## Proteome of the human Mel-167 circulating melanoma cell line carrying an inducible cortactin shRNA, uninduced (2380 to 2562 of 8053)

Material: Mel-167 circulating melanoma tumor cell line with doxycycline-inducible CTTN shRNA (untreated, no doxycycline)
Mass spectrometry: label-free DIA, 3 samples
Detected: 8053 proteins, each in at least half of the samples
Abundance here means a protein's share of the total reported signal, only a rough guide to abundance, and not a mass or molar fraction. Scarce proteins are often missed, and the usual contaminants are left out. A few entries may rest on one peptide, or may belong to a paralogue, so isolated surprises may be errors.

| rank | gene | protein id | amount (ppm) |
| --- | --- | --- | --- |
| 2380 | SURF4 | O15260 | 63 |
| 2381 | CTSA | P10619 | 63 |
| 2382 | NT5C3A | Q9H0P0 | 63 |
| 2383 | NDUFA8 | P51970 | 63 |
| 2384 | PHC3 | Q8NDX5 | 63 |
| 2385 | PCK2 | Q16822 | 63 |
| 2386 | HEXA | P06865 | 63 |
| 2387 | NIPBL | Q6KC79 | 63 |
| 2388 | DHFR | P00374 | 63 |
| 2389 | WDR4 | P57081 | 63 |
| 2390 | ARFGAP2 | Q8N6H7 | 63 |
| 2391 | BOD1L1 | Q8NFC6 | 63 |
| 2392 | STRN | O43815 | 63 |
| 2393 | OGFR | Q9NZT2 | 63 |
| 2394 | RACGAP1 | Q9H0H5 | 63 |
| 2395 | CDC16 | Q13042 | 63 |
| 2396 | SF3B6 | Q9Y3B4 | 63 |
| 2397 | ZBTB7A | O95365 | 63 |
| 2398 | UBR7 | Q8N806 | 63 |
| 2399 | TMF1 | P82094 | 63 |
| 2400 | GET3 | O43681 | 63 |
| 2401 | DDX41 | Q9UJV9 | 63 |
| 2402 | GET4 | Q7L5D6 | 63 |
| 2403 | PAAF1 | Q9BRP4 | 63 |
| 2404 | USF1 | P22415 | 63 |
| 2405 | MPV17L2 | Q567V2 | 63 |
| 2406 | C5orf22 | Q49AR2 | 63 |
| 2407 | NDUFS5 | O43920 | 63 |
| 2408 | SIN3A | Q96ST3 | 63 |
| 2409 | DDX3Y | O15523 | 63 |
| 2410 | MAP3K20 | Q9NYL2 | 62 |
| 2411 | STUB1 | Q9UNE7 | 62 |
| 2412 | ZBTB8OS | Q8IWT0 | 62 |
| 2413 | GTF3C4 | Q9UKN8 | 62 |
| 2414 | ARID1A | O14497 | 62 |
| 2415 | YRDC | Q86U90 | 62 |
| 2416 | TSNAX | Q99598 | 62 |
| 2417 | IGSF3 | O75054 | 62 |
| 2418 | MECP2 | P51608 | 62 |
| 2419 | RRP12 | Q5JTH9 | 62 |
| 2420 | KNOP1 | Q1ED39 | 62 |
| 2421 | CTNNA2/CTNNA1 | P26232 | 62 |
| 2422 | RANBP10 | Q6VN20 | 62 |
| 2423 | RNF31 | Q96EP0 | 62 |
| 2424 | TMX3 | Q96JJ7 | 62 |
| 2425 | PSME3IP1 | Q9GZU8 | 62 |
| 2426 | AAAS | Q9NRG9 | 62 |
| 2427 | SURF6 | O75683 | 62 |
| 2428 | FNTB | P49356 | 62 |
| 2429 | ARFIP1 | P53367 | 62 |
| 2430 | MAGT1 | Q9H0U3 | 62 |
| 2431 | LLPH | Q9BRT6 | 62 |
| 2432 | EXOC2 | Q96KP1 | 62 |
| 2433 | PLXNA1 | Q9UIW2 | 62 |
| 2434 | CHTOP | Q9Y3Y2 | 62 |
| 2435 | MYO9B | Q13459 | 62 |
| 2436 | PSMG3 | Q9BT73 | 62 |
| 2437 | MIDEAS | Q6PJG2 | 62 |
| 2438 | PCCB | P05166 | 62 |
| 2439 | DUSP12 | Q9UNI6 | 62 |
| 2440 | IMP3 | Q9NV31 | 62 |
| 2441 | KIF2C | Q99661 | 62 |
| 2442 | EDC3 | Q96F86 | 61 |
| 2443 | PCBP4 | P57723 | 61 |
| 2444 | WDR70 | Q9NW82 | 61 |
| 2445 | UACA | Q9BZF9 | 61 |
| 2446 | INTS13 | Q9NVM9 | 61 |
| 2447 | ANKRD17/ANKHD1 | O75179 | 61 |
| 2448 | AQR | O60306 | 61 |
| 2449 | SPAST | Q9UBP0 | 61 |
| 2450 | ALG3 | Q92685 | 61 |
| 2451 | SRP72 | O76094 | 61 |
| 2452 | SREK1 | Q8WXA9 | 61 |
| 2453 | ADRM1 | Q16186 | 61 |
| 2454 | G3BP2 | Q9UN86 | 61 |
| 2455 | ARRB1 | P49407 | 61 |
| 2456 | HACL1 | Q9UJ83 | 61 |
| 2457 | CNOT9 | Q92600 | 61 |
| 2458 | MYOF | Q9NZM1 | 61 |
| 2459 | DOCK10 | Q96BY6 | 61 |
| 2460 | SEC13 | P55735 | 61 |
| 2461 | PRXL2C | Q7RTV5 | 61 |
| 2462 | TTC19 | Q6DKK2 | 61 |
| 2463 | LARP7 | Q4G0J3 | 60 |
| 2464 | NAA10 | P41227 | 60 |
| 2465 | PSMF1 | Q92530 | 60 |
| 2466 | PITPNB | P48739 | 60 |
| 2467 | YTHDC2 | Q9H6S0 | 60 |
| 2468 | TOMM20 | Q15388 | 60 |
| 2469 | MRPL58 | Q14197 | 60 |
| 2470 | RBPJ | Q06330 | 60 |
| 2471 | NPM3 | O75607 | 60 |
| 2472 | WIZ | O95785 | 60 |
| 2473 | NT5C | Q8TCD5 | 60 |
| 2474 | DDX56 | Q9NY93 | 60 |
| 2475 | USP11 | P51784 | 60 |
| 2476 | PCBD1 | P61457 | 60 |
| 2477 | QSOX2 | Q6ZRP7 | 60 |
| 2478 | APOL2 | Q9BQE5 | 60 |
| 2479 | LGALSL | Q3ZCW2 | 60 |
| 2480 | ALKBH5 | Q6P6C2 | 60 |
| 2481 | MPRIP | Q6WCQ1 | 60 |
| 2482 | ATPAF1 | Q5TC12 | 60 |
| 2483 | SNX6 | Q9UNH7 | 60 |
| 2484 | SPART | Q8N0X7 | 60 |
| 2485 | COG5 | Q9UP83 | 60 |
| 2486 | CFAP298 | P57076 | 60 |
| 2487 | COL15A1 | P39059 | 60 |
| 2488 | TUBG1 | P23258 | 60 |
| 2489 | CLPTM1L | Q96KA5 | 60 |
| 2490 | MAIP1 | Q8WWC4 | 60 |
| 2491 | VPS13C | Q709C8 | 60 |
| 2492 | SNRNP40 | Q96DI7 | 60 |
| 2493 | CDK6 | Q00534 | 60 |
| 2494 | AKAP8 | O43823 | 60 |
| 2495 | CRELD1 | Q96HD1 | 59 |
| 2496 | PCNP | Q8WW12 | 59 |
| 2497 | GINS2 | Q9Y248 | 59 |
| 2498 | DHPS | P49366 | 59 |
| 2499 | RPS27L | Q71UM5 | 59 |
| 2500 | SGCD | Q92629 | 59 |
| 2501 | BAZ2A | Q9UIF9 | 59 |
| 2502 | MED16 | Q9Y2X0 | 59 |
| 2503 | GTF3C1 | Q12789 | 59 |
| 2504 | DNPH1 | O43598 | 59 |
| 2505 | PSMB4 | P28070 | 59 |
| 2506 | COMMD3 | Q9UBI1 | 59 |
| 2507 | ERLEC1 | Q96DZ1 | 59 |
| 2508 | GPHN | Q9NQX3 | 59 |
| 2509 | SEC23B | Q15437 | 59 |
| 2510 | CNOT10 | Q9H9A5 | 59 |
| 2511 | HECTD1 | Q9ULT8 | 59 |
| 2512 | SEC24D | O94855 | 59 |
| 2513 | GBA1 | P04062 | 59 |
| 2514 | DDX49 | Q9Y6V7 | 59 |
| 2515 | RUSF1 | Q96GQ5 | 59 |
| 2516 | HSPA12A | O43301 | 59 |
| 2517 | PICALM | Q13492 | 59 |
| 2518 | MIA3 | Q5JRA6 | 59 |
| 2519 | URB1 | O60287 | 59 |
| 2520 | AMPD2 | Q01433 | 59 |
| 2521 | GPATCH4 | Q5T3I0 | 59 |
| 2522 | NHP2 | Q9NX24 | 59 |
| 2523 | PPP1R12A | O14974 | 59 |
| 2524 | HBS1L | Q9Y450 | 59 |
| 2525 | DCTD | P32321 | 59 |
| 2526 | DHX37 | Q8IY37 | 59 |
| 2527 | PHF23 | Q9BUL5 | 59 |
| 2528 | OCRL | Q01968 | 59 |
| 2529 | IREB2 | P48200 | 59 |
| 2530 | PYM1 | Q9BRP8 | 59 |
| 2531 | RERE | Q9P2R6 | 59 |
| 2532 | STAU2 | Q9NUL3 | 58 |
| 2533 | YES1/SRC | P07947 | 58 |
| 2534 | GALK1 | P51570 | 58 |
| 2535 | HTATIP2 | Q9BUP3 | 58 |
| 2536 | LUZP1 | Q86V48 | 58 |
| 2537 | NPLOC4 | Q8TAT6 | 58 |
| 2538 | OVCA2 | Q8WZ82 | 58 |
| 2539 | UHRF2/UHRF1 | Q96PU4 | 58 |
| 2540 | PTDSS1 | P48651 | 58 |
| 2541 | GATAD2B | Q8WXI9 | 58 |
| 2542 | PAPOLA/PAPOLG | P51003 | 58 |
| 2543 | BET1L | Q9NYM9 | 58 |
| 2544 | THNSL1 | Q8IYQ7 | 58 |
| 2545 | INPPL1 | O15357 | 58 |
| 2546 | ISCA1 | Q9BUE6 | 58 |
| 2547 | KIF3A | Q9Y496 | 58 |
| 2548 | NF1 | P21359 | 58 |
| 2549 | UTP15 | Q8TED0 | 58 |
| 2550 | PCCA | P05165 | 58 |
| 2551 | CCDC6 | Q16204 | 58 |
| 2552 | TSFM | P43897 | 58 |
| 2553 | NUDCD3 | Q8IVD9 | 58 |
| 2554 | ZPR1 | O75312 | 57 |
| 2555 | VAMP2/VAMP3 | P63027 | 57 |
| 2556 | SETD1A | O15047 | 57 |
| 2557 | EIF2B2 | P49770 | 57 |
| 2558 | FKBP14 | Q9NWM8 | 57 |
| 2559 | RAP1GDS1 | P52306 | 57 |
| 2560 | SEC24A | O95486 | 57 |
| 2561 | SMARCD2 | Q92925 | 57 |
| 2562 | ISOC1 | Q96CN7 | 57 |